== BFR1 – Nuclear segregation protein BFR1 in Saccharomyces cerevisiae [P38934] ==

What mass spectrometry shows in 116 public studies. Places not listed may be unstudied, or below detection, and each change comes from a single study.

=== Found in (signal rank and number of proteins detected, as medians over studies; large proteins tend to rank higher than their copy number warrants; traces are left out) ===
• meiotic cells — rank 150 of 2600 (1 study)
• cultured cells — rank 230 of 2800 (95 studies, middle half 130 to 330)
• colonies — rank 290 of 2500 (1 study)
• yeast bread (Triticum aestivum with Saccharomyces cerevisiae) — rank 940 of 1400 (1 study)

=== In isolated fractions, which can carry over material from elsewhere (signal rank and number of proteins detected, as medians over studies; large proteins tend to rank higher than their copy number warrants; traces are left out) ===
• cultured cells, crude membranes — rank 3 of 3500 (1 study)
• cultured cells, chromatin — rank 110 of 4300 (2 studies, 110 to 120)
• cultured cells, 24,000 g pellet — rank 140 of 3400 (1 study)
• cultured cells, 12,000 g pellet — rank 160 of 3600 (1 study)
• cultured cells, nucleus — rank 160 of 3400 (2 studies, 92 to 220)
• cultured cells, insoluble fraction — rank 160 of 3000 (2 studies, 150 to 160)
• cultured cells, 78,000 g pellet — rank 160 of 2800 (1 study)
• cultured cells, size-exclusion fraction 5 (high molecular weight) — rank 87 of 610 (1 study)
• cultured cells, 6,000 g pellet — rank 270 of 4000 (1 study)
• cultured cells, size-exclusion fraction 6 (high molecular weight) — rank 100 of 580 (1 study)
• cultured cells, polysome fraction F4 — rank 130 of 810 (1 study)
• cultured cells, 1,000 g pellet — rank 320 of 3900 (1 study)
• cultured cells, heavy polysome fraction F5 — rank 140 of 680 (1 study)
• cultured cells, 3,000 g pellet — rank 340 of 3900 (1 study)
• cultured cells, polysome fraction F3 — rank 180 of 840 (1 study)
• cultured cells, soluble fraction — rank 320 of 2200 (4 studies, 230 to 510)
• cultured cells, polysome fraction F2 (disomes) — rank 220 of 920 (1 study)
• cultured cells, cytosol — rank 390 of 2600 (1 study)
• cultured cells, mitochondria — rank 540 of 3000 (3 studies, 150 to 630)
• cultured cells, ribosomes — rank 450 of 1900 (1 study)

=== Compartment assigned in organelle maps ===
• endoplasmic reticulum — yeast cells

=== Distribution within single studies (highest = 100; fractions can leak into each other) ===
• fractions of cultured cells: crude membranes 100, whole 46, ER membranes, Rtn1 immunoisolation 21, carbonate-washed membranes 4
• fractions of cultured cells: 24,000 g pellet 100, 78,000 g pellet 82, 12,000 g pellet 68, 3,000 g pellet 45, down to cytosol 25

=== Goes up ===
• wild-type Saccharomyces cerevisiae cells grown in SCD medium; tunicamycin (4 h) vs untreated: 2.2x (n=4)
• wild-type Saccharomyces cerevisiae cells grown in SCD medium; tunicamycin (4 h) vs untreated, in rpn4 deletion cells: 1.5x (n=4)
• Saccharomyces cerevisiae bioethanol strain Ethanol Red grown in anaerobic glucose-limited chemostats; 12 °C vs 30 °C: 2.4x (n=3)
• Saccharomyces cerevisiae cells; 37 °C for 60 min vs 25 °C, wild type: 2.9x (n=3)
• Saccharomyces cerevisiae cells; 37 °C for 60 min vs 25 °C, Hsf1-depleted Msn2/4-deleted cells: 1.7x (n=3)
• sucrose gradient fractions of formaldehyde-crosslinked cytoplasmic extracts from Saccharomyces cerevisiae BY4741 cells; 0.45 mM H2O2 (15 min) vs untreated, monosome fraction: 4.2x (n=4)
• sucrose gradient fractions of formaldehyde-crosslinked cytoplasmic extracts from Saccharomyces cerevisiae BY4741 cells; 10 mM 3-AT (15 min) vs untreated, monosome fraction: 4.9x (n=4)
• whole-cell homogenate of Saccharomyces cerevisiae (strain SSY122) cells grown in SCD medium; 2 ug/ml tunicamycin (3 h) vs untreated: 2.3x (n=3)
• mitochondria isolated from Saccharomyces cerevisiae YPH499 cells; 37 °C vs 23 °C in wild type: 1.7x (n=4)

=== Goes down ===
• Saccharomyces cerevisiae yeast cells in beer fermentation; 24 h vs start of fermentation: 1.5x (n=2)
• soluble fraction of Saccharomyces cerevisiae cultures; 37 °C for 30 min then recovery at 25 °C vs 25 °C: 2.7x (n=3)
• chromatin fraction of alpha-factor G1-arrested Saccharomyces cerevisiae cells; Zeocin vs untreated, in wild-type cells: 1.9x (n=3)
• Saccharomyces cerevisiae cells; ethanol vs glucose as carbon source, wild type: 1.6x (n=4)

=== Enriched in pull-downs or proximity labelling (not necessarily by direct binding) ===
• anti-HA pull-downs from Saccharomyces cerevisiae cell lysates; HA-PUB1 mutant N pull-down vs background control pull-down: 2.6x (n=5)
• TAP-tag purifications from Saccharomyces cerevisiae cells vs total protein extract of Saccharomyces cerevisiae cells; Dhh1-TAP pull-down vs total extract: 7.5x (n=3)
• TAP-tag purifications from Saccharomyces cerevisiae cells vs total protein extract of Saccharomyces cerevisiae cells; Pab1-TAP pull-down vs total extract: 27x (n=3)
• TAP-tag purifications from Saccharomyces cerevisiae cells vs total protein extract of Saccharomyces cerevisiae cells; Pat1-TAP pull-down vs total extract: 4.5x (n=3)

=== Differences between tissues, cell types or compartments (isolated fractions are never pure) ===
• high-speed sedimentation fractions of cross-linked lysate of Saccharomyces cerevisiae cells expressing Myc-tagged Tpk3; pellet vs supernatant fraction, unstressed: 3.7x lower (n=3)
• Saccharomyces cerevisiae cells expressing Elo3 bait grown in SCD complete medium; Elo3-isolated ER membranes vs whole cell lysate: 5.5x lower (n=3)
• Saccharomyces cerevisiae cells expressing Rtn1 bait grown in SCD complete medium; Rtn1-isolated ER membranes vs whole cell lysate: 6.5x lower (n=3)

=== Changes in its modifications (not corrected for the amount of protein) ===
• S315 phosphorylation (P38934): Saccharomyces cerevisiae cells grown in synthetic dextrose complete medium; rapamycin for 1 h vs untreated, in npr1 deletion cells: 1.7x higher (n=3)
• S315 phosphorylation (P38934): Saccharomyces cerevisiae cells grown in SD medium; 8 days of starvation vs exponential growth, both untreated: quantified only in day 8 untreated (n=3)
• S315 phosphorylation (P38934): Saccharomyces cerevisiae BY4741 cells; starvation vs exponential growth: 21x higher (n=2)
• S369 phosphorylation (P38934): Saccharomyces cerevisiae BY4741 cells; starvation vs exponential growth: 4.9x higher (n=2)
• S76 phosphorylation (P38934): Saccharomyces cerevisiae BY4741 cells; starvation vs exponential growth: 2.2x lower (n=2)
• S81 phosphorylation (P38934): Saccharomyces cerevisiae wild-type cells grown in synthetic dextrose complete medium; nitrogen starvation vs exponential growth, wild type: 1.7x lower (n=6)
• T32 phosphorylation (P38934): Saccharomyces cerevisiae cells grown in SD medium; 8 days of starvation vs exponential growth, both untreated: quantified only in day 8 untreated (n=3)
• T32 phosphorylation (P38934): Saccharomyces cerevisiae BY4741 cells; starvation vs exponential growth: 7.2x higher (n=2)
• T336 phosphorylation (P38934): Saccharomyces cerevisiae cells grown in synthetic dextrose complete medium; rim15 deletion vs wild type, both treated with rapamycin for 1 h: 2.9x lower (n=3)
• T336 phosphorylation (P38934): meiotic Saccharomyces cerevisiae SK1 GAL-NDT80 GAL4.ER cells synchronised by prophase I arrest and release; 80 min (anaphase I) vs 50 min (metaphase I) after prophase I release: 2.4x higher (n=2)